== Eukaryotic translation initiation factor 2A (eif2a.L), Xenopus laevis [A0A1L8GAF3] ==

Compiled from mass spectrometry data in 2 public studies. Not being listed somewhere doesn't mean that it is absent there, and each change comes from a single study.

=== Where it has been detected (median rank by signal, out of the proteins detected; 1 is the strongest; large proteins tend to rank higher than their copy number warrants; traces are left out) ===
- oocytes  #1200 of 5100 (1 study)

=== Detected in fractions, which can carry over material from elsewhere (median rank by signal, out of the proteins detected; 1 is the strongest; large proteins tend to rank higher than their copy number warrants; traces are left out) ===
- egg extract, sucrose gradient fraction  #340 of 2000 (1 study)

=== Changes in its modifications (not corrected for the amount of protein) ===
- T475 phosphorylation (A0A1L8GAF3): Gwl depletion vs control antibody, 4 h after germinal vesicle breakdown, in progesterone-matured Xenopus laevis oocytes injected with HA-TRIM21 mRNA: quantified only in control GVBD+4h (n=5)